# Proteome changes in replicatively senescent versus proliferating human IMR90 lung fibroblasts [1-294 of 589]

Human IMR90 embryonic lung fibroblasts were passaged until most cells stopped dividing (over 60 population doublings) and then compared with early-passage cells from below 32 doublings. Replicative senescence is driven largely by telomere shortening. It brings a permanent cell-cycle arrest, altered secretion and changes in protein turnover.

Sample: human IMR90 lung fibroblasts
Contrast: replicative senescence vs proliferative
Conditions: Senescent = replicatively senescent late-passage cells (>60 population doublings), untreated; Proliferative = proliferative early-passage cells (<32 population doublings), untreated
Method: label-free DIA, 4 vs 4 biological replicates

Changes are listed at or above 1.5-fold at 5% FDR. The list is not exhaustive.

Of 8756 proteins tested, 272 were higher and 317 lower in “Senescent” than in “Proliferative”.

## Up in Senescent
gene	protein_id	fold	replicates_agreeing	q
PTGS1	P23219	5.3x	4/4	5e-08
COL11A1	P12107	4.8x	4/4	1e-06
DYSF	O75923	4.1x	4/4	4e-07
SFRP1	Q8N474	4x	4/4	3e-06
QPRT	Q15274	3.9x	4/4	5e-07
CALB2	P22676	3.9x	4/4	8e-07
KCNK6	Q9Y257	3.3x	4/4	0.0002
NMES1	Q9C002	3.2x	4/4	0.0003
TXNIP	Q9H3M7	2.9x	4/4	0.0001
SERPINI1	Q99574	2.9x	4/4	2e-05
TNFAIP2	Q03169	2.9x	4/4	1e-06
FRY	A0A2R8Y5V8	2.8x	4/4	0.0002
COL7A1	Q02388	2.8x	4/4	2e-07
COL15A1	P39059	2.8x	4/4	0.0004
AK4	P27144	2.8x	4/4	8e-05
EFNB2	P52799	2.8x	4/4	0.001
CD55	P08174	2.7x	4/4	5e-05
SERPINB2	P05120	2.6x	4/4	6e-08
MAMDC2	Q7Z304	2.5x	4/4	0.0009
TRPV4	Q9HBA0	2.5x	4/4	3e-05
HSPG2	P98160	2.5x	4/4	0.002
ITPR3	Q14573	2.5x	4/4	2e-07
CPNE7	Q9UBL6	2.5x	4/4	2e-07
RRAD	P55042	2.4x	4/4	0.0005
LPIN3	Q9BQK8	2.4x	4/4	2e-06
KYNU	Q16719	2.4x	4/4	2e-05
GPR155	Q7Z3F1	2.4x	4/4	5e-06
BAIAP2L1	Q9UHR4	2.4x	4/4	2e-06
ERAP2	Q6P179	2.3x	4/4	2e-07
PLCB4	A0A7P0MRI8	2.3x	4/4	3e-07
TMEM53	Q6P2H8	2.2x	4/4	0.002
CCDC85A	Q96PX6	2.2x	4/4	0.002
PROSER2	Q86WR7	2.2x	4/4	0.0001
CARD16	Q5EG05	2.2x	4/4	4e-06
TGFB2	P61812	2.2x	4/4	6e-05
TSPAN10	Q9H1Z9	2.2x	4/4	1e-05
F3	P13726	2.2x	4/4	2e-05
NTSR1	P30989	2.2x	4/4	0.0009
CPPED1	Q9BRF8	2.2x	4/4	5e-08
GALNT15	Q8N3T1	2.2x	4/4	0.001
CTSH	P09668	2.1x	4/4	0.0001
TPD52L1	Q16890	2.1x	4/4	3e-05
PPM1H	Q9ULR3	2.1x	4/4	0.008
GPAT3	Q53EU6	2.1x	4/4	9e-06
BTBD8	Q5XKL5	2.1x	4/4	2e-05
SEMA3C	Q99985	2.1x	4/4	8e-06
PIK3IP1	Q96FE7	2.1x	4/4	0.0007
FBXO2	Q9UK22	2.1x	4/4	0.0003
SAMD9L	Q8IVG5	2.1x	4/4	0.0001
ARHGEF28	Q8N1W1	2x	4/4	2e-06
OPLAH	O14841	2x	4/4	2e-05
LUM	P51884	2x	4/4	1e-05
CPA4	Q9UI42	2x	4/4	2e-07
MME	P08473	2x	4/4	3e-06
ALDH5A1	P51649	2x	4/4	0.001
CRYBG1	Q9Y4K1	2x	4/4	0.0002
SYNGR3	O43761	2x	4/4	0.002
PGM5	Q15124	2x	4/4	6e-07
TRIM22	Q8IYM9	2x	4/4	5e-06
NCAM2	O15394	2x	4/4	9e-06
ARHGAP6	O43182	2x	4/4	0.0005
NPTX1	Q15818	2x	4/4	2e-06
GYG2	O15488	2x	4/4	6e-05
SQOR	Q9Y6N5	1.9x	4/4	3e-06
EPHX4	Q8IUS5	1.9x	4/4	4e-06
SLC8B1	Q6J4K2	1.9x	4/4	0.0006
IDUA	P35475	1.9x	4/4	5e-06
MMP2	P08253	1.9x	4/4	9e-06
LAMA4	Q16363	1.9x	4/4	5e-06
PCMTD1	Q96MG8	1.9x	4/4	0.001
SGIP1	Q9BQI5	1.9x	4/4	1e-05
ITPKA	P23677	1.8x	4/4	0.0008
FN3K	Q9H479	1.8x	4/4	4e-06
SNTB1	Q13884	1.8x	4/4	2e-06
HTATIP2	Q9BUP3	1.8x	4/4	7e-07
NRG1	Q02297	1.8x	4/4	0.002
FMN1	Q68DA7	1.8x	4/4	0.001
CDH13	P55290	1.8x	4/4	0.0004
DNASE1L1	P49184	1.8x	4/4	0.0003
TTLL7	Q6ZT98	1.8x	3/3	0.01
OXR1	Q8N573	1.8x	4/4	2e-07
IDS	P22304	1.8x	4/4	0.001
MINDY4	Q4G0A6	1.8x	4/4	0.02
CASS4	Q9NQ75	1.8x	4/4	3e-05
PODXL	O00592	1.8x	4/4	5e-06
MFSD3	Q96ES6	1.8x	4/4	0.0004
PDK1	Q15118	1.8x	4/4	1e-05
TMTC1	F8VTQ9	1.8x	4/4	5e-05
RAB3IL1	Q8TBN0	1.8x	4/4	0.003
FBLN1	P23142	1.8x	4/4	0.0003
CDKN1A	P38936	1.8x	4/4	6e-06
PRKAA2	P54646	1.8x	4/4	0.04
OAF	Q86UD1	1.8x	4/4	4e-05
CES2	O00748	1.8x	4/4	0.0002
PCDHGA12	O60330	1.8x	4/4	0.0001
FN1	P02751	1.8x	4/4	0.006
STARD5	Q9NSY2	1.8x	4/4	2e-05
PPP1R3C	Q9UQK1	1.8x	3/3	0.002
CCBE1	Q6UXH8	1.8x	4/4	4e-06
DPP4	P27487	1.8x	4/4	2e-05
GGT1/GGT2P	P19440	1.7x	4/4	0.0006
CPED1	A4D0V7	1.7x	4/4	0.001
LAMA1	P25391	1.7x	4/4	4e-06
SPON2	Q9BUD6	1.7x	4/4	2e-05
ANXA3	P12429	1.7x	4/4	3e-07
SLC30A4	O14863	1.7x	4/4	0.02
FUCA1	P04066	1.7x	4/4	5e-05
GALNT5	Q7Z7M9	1.7x	4/4	3e-07
CAVIN4	Q5BKX8	1.7x	4/4	0.01
STXBP2	Q15833	1.7x	4/4	3e-05
HPCAL1	P37235	1.7x	4/4	5e-06
PSD3	Q9NYI0	1.7x	4/4	2e-05
CARD6	Q9BX69	1.7x	4/4	4e-05
CKB	P12277	1.7x	4/4	1e-06
TNFSF4	P23510	1.7x	4/4	0.0001
HSPA4L	O95757	1.7x	4/4	4e-06
RRM2B	H0YAV1	1.7x	4/4	3e-06
ELFN2	Q5R3F8	1.7x	4/4	0.01
ALDH2	P05091	1.7x	4/4	6e-06
AMACR	Q9UHK6	1.7x	4/4	0.0008
ABCA1	O95477	1.7x	4/4	0.0001
FGD4	Q96M96	1.7x	4/4	1e-05
TMEM120A	Q9BXJ8	1.7x	4/4	0.0002
AHNAK2	Q8IVF2	1.7x	4/4	3e-07
DOCK9	Q9BZ29	1.7x	4/4	0.0001
FAS	P25445	1.7x	4/4	3e-06
XIRP1	Q702N8	1.7x	4/4	0.005
SLC67A1	Q96BI1	1.7x	4/4	2e-06

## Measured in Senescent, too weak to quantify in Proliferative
gene	accession	replicates_detected
WNT16	Q9UBV4	4/4
MXRA5	Q9NR99	4/4
SLC6A15	Q9H2J7	4/4
LAMC2	Q13753	4/4
AR	P10275	4/4
CAPS	Q13938	4/4
SCIN	Q9Y6U3	4/4
F11R	Q9Y624	4/4
HDAC9	Q9UKV0	4/4
PRKCZ	Q05513	4/4
SYPL2	Q5VXT5	4/4
RBM47	A0AV96	4/4

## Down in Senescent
gene_name	protein_id	fold	replicates_agreeing	q
KRT7	P08729	9.3x	4/4	2e-07
PNPLA4	P41247	6x	3/3	5e-06
SLC38A5	Q8WUX1	5.2x	3/3	2e-07
PRXL2A	Q9BRX8	5x	4/4	0.0002
KRT18	P05783	4.8x	4/4	2e-07
PDE1C	Q14123	4x	4/4	2e-07
DES	P17661	3.6x	4/4	2e-07
TP53I11	O14683	3.4x	4/4	4e-07
QNG1	Q5T6V5	3.4x	4/4	2e-07
CRMP1	Q14194	3.1x	4/4	5e-08
ESCO2	Q56NI9	2.9x	3/3	5e-05
IRF6	O14896	2.9x	4/4	5e-05
SULF1	Q8IWU6	2.9x	4/4	0.0001
AKR1B10	O60218	2.8x	4/4	9e-06
ZNF503	Q96F45	2.7x	4/4	0.0002
ZFHX4	Q86UP3	2.6x	4/4	2e-06
ENDOD1	O94919	2.5x	4/4	6e-05
CTHRC1	Q96CG8	2.5x	4/4	6e-08
HVCN1	Q96D96	2.4x	4/4	7e-06
PCDHGA11	Q9Y5H2	2.4x	2/2	0.006
LYN	P07948	2.4x	3/3	0.006
PDGFRA	P16234	2.3x	4/4	1e-06
PHETA2	Q6ICB4	2.3x	4/4	1e-05
SEL1L3	Q68CR1	2.3x	4/4	4e-05
CD320	Q9NPF0	2.3x	4/4	5e-06
HPDL	Q96IR7	2.3x	4/4	3e-05
MRM2	Q9UI43	2.2x	2/2	0.04
SLC6A6	P31641	2.2x	4/4	5e-07
SLC7A14	Q8TBB6	2.2x	4/4	2e-05
MEX3A	A1L020	2.2x	4/4	4e-05
BDKRB1	P46663	2.2x	4/4	4e-06
NEFM	P07197	2.2x	2/2	0.0002
CRYAB	P02511	2.1x	4/4	0.0003
SNCG	O76070	2.1x	4/4	4e-06
TRMT44	Q8IYL2	2.1x	2/2	0.01
ATAD2	Q6PL18	2.1x	4/4	1e-06
PDLIM3	Q53GG5	2.1x	4/4	9e-06
SLC12A7	Q9Y666	2.1x	4/4	2e-07
RFLNB	Q8N5W9	2x	4/4	6e-05
AMIGO2	Q86SJ2	2x	4/4	9e-05
SGO1	Q5FBB7	2x	2/2	0.03
DGKI	O75912	2x	2/2	0.0003
ARRB2	P32121	2x	4/4	0.001
BACE2	Q9Y5Z0	2x	2/2	0.0003
AKAP12	Q02952	2x	4/4	2e-06
PCLAF	Q15004	2x	4/4	7e-06
CCNA2	P20248	2x	4/4	9e-06
CGAS	Q8N884	2x	4/4	1e-05
VLDLR	P98155	2x	2/2	0.006
PPP1R13L	Q8WUF5	2x	4/4	2e-07
CARMIL2	Q6F5E8	2x	4/4	0.0003
CEMIP	Q8WUJ3	2x	4/4	0.008
NQO1	P15559	1.9x	4/4	2e-05
CIT	O14578	1.9x	4/4	2e-06
BARD1	Q99728	1.9x	4/4	0.0002
FBXO5	Q9UKT4	1.9x	4/4	0.0002
S1PR1	P21453	1.9x	4/4	0.0002
KIF22	Q14807	1.9x	4/4	4e-06
CDH6	P55285	1.9x	4/4	1e-06
PKN3	Q6P5Z2	1.9x	2/2	0.04
FGFRL1	Q8N441	1.9x	4/4	0.0008
HOXA5	P20719	1.9x	4/4	2e-06
UHRF1	Q96T88	1.9x	4/4	2e-06
HELLS	Q9NRZ9	1.9x	4/4	2e-06
DUT	P33316	1.9x	4/4	4e-06
SLC7A11	Q9UPY5	1.9x	4/4	1e-05
CENPU	Q71F23	1.9x	4/4	1e-05
PTMA	P06454	1.9x	4/4	0.0009
TSPYL5	Q86VY4	1.9x	4/4	4e-07
GEM	P55040	1.9x	4/4	2e-05
ADGRG6	Q86SQ4	1.9x	4/4	0.0003
ACOX2	Q99424	1.8x	4/4	0.0001
MAPKAPK5	Q8IW41	1.8x	3/3	0.004
WDR76	Q9H967	1.8x	4/4	2e-05
CBX2	Q14781	1.8x	4/4	0.0001
CDCA7	Q9BWT1	1.8x	4/4	0.0003
ATAD5	Q96QE3	1.8x	4/4	0.0001
GMNN	O75496	1.8x	4/4	4e-05
LIMD2	Q9BT23	1.8x	4/4	0.0002
SLBP	Q14493	1.8x	4/4	5e-05
CDCA5	Q96FF9	1.8x	4/4	0.0002
STEAP1	Q9UHE8	1.8x	4/4	2e-05
CA13	Q8N1Q1	1.8x	4/4	0.0005
KIFC1	Q9BW19	1.8x	4/4	9e-06
EZH2	Q15910	1.8x	4/4	6e-06
SHROOM2	Q13796	1.8x	4/4	0.0002
KMT5A	Q9NQR1	1.8x	2/2	0.02
CDC20	Q12834	1.8x	4/4	2e-05
KIF18B	Q86Y91	1.8x	4/4	0.0001
CKS1B	P61024	1.8x	4/4	7e-06
CYGB	Q8WWM9	1.8x	4/4	0.002
SLFN11	Q7Z7L1	1.8x	4/4	6e-07
TYMS	P04818	1.8x	4/4	2e-06
ACVRL1	E7EN07	1.8x	2/2	0.05
RNF138	Q8WVD3	1.8x	4/4	0.002
ARHGAP11A	Q6P4F7	1.8x	4/4	0.0004
POLA1	P09884	1.8x	4/4	3e-06
LRR1	Q96L50	1.8x	4/4	0.0006
CCDC8	A0A8V8TMN3	1.8x	4/4	2e-05
ADARB1	P78563	1.7x	4/4	1e-05
ITGA11	Q9UKX5	1.7x	2/2	0.002
WEE1	P30291	1.7x	4/4	2e-05
GANC	Q8TET4	1.7x	4/4	0.002
CDC45	O75419	1.7x	4/4	7e-06
MTF2	Q9Y483	1.7x	4/4	0.0008
KIF18A	Q8NI77	1.7x	4/4	0.001
UBE2C	O00762	1.7x	4/4	5e-05
TFAP4	Q01664	1.7x	4/4	0.0002
VWA5A	O00534	1.7x	4/4	0.0006
CLSPN	Q9HAW4	1.7x	4/4	0.0002
ITGA1	P56199	1.7x	4/4	9e-07
PRRX2	Q99811	1.7x	4/4	0.0004
PRIM1	P49642	1.7x	4/4	2e-06
LMO4	P61968	1.7x	4/4	0.0006
CD274	Q9NZQ7	1.7x	4/4	0.0001
GCA	P28676	1.7x	4/4	4e-05
ZNF697	Q5TEC3	1.7x	4/4	0.01
DTL	Q9NZJ0	1.7x	4/4	0.0002
PJA1	Q8NG27	1.7x	4/4	0.001
ADGRA3	Q8IWK6	1.7x	4/4	0.0006
CCNE2	O96020	1.7x	4/4	0.0001
ZNF3	P17036	1.7x	2/2	0.04
PTTG1	O95997	1.7x	4/4	2e-05
TCF19	A0A0G2JIJ7	1.7x	4/4	0.009
PHLDB2	Q86SQ0	1.7x	4/4	3e-06
FANCG	O15287	1.7x	4/4	0.0002
ENPP1	P22413	1.7x	4/4	8e-07
CNOT6L	Q96LI5	1.7x	2/2	0.006
TIMELESS	Q9UNS1	1.7x	4/4	1e-05

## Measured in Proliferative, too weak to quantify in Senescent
gene	accession	replicates_detected
RBP1	P09455	4/4
PHYHD1	Q5SRE7	4/4
NDN	Q99608	4/4
LDB2	O43679	4/4
DSG2	Q14126	4/4
CDC7	O00311	4/4
ROR2	Q01974	4/4
HEPH	Q9BQS7	4/4
ST6GALNAC3	Q8NDV1	4/4
TRIM55	Q9BYV6	4/4
NEIL3	Q8TAT5	4/4
PTGS2	P35354	4/4
KIF21A	Q7Z4S6	4/4
VANGL2	Q9ULK5	4/4
CCNF	P41002	4/4
RBPMS2	Q6ZRY4	4/4
ALDH1A3	P47895	4/4
TENT5A	Q96IP4	4/4
GSTM5	P46439	4/4
EPDR1	Q9UM22	4/4
SIX1	Q15475	4/4
ZNF561	Q8N587	4/4
MYRF	Q9Y2G1	4/4
ZFPM2	Q8WW38	4/4
TET2	Q6N021	4/4

Proteins needed for DNA replication and division are lower in senescent cells (thymidylate synthase, ESCO2, HMGB2, KIF15). CDC7 and NEIL3 were not detected in senescent cells at all. The senescence-associated serpin SERPINB2 and several collagens (types VII, XI and XV) are higher. A late-passage culture contains a mix of fully senescent and still-cycling cells, so the changes represent a population average. The four replicates per group are cultures split from a single frozen aliquot of one growth curve, so they are not independent cultures.